**W2 domain-containing protein (PLEOSDRAFT_1097707), Pleurotus ostreatus**

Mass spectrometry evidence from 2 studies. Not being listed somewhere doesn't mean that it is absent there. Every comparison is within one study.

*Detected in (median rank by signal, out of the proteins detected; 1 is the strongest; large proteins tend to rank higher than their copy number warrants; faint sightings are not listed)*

  cultured cells  rank 1800 of 3500 (2 studies, 1400 to 2200)

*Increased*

  xylose only vs glucose only as carbon source [Pleurotus ostreatus mycelium grown in submerged culture]: 1.7x (n=2)
  70% glucose/30% xylose vs glucose only as carbon source [Pleurotus ostreatus mycelium grown in submerged culture]: 1.5x (n=2)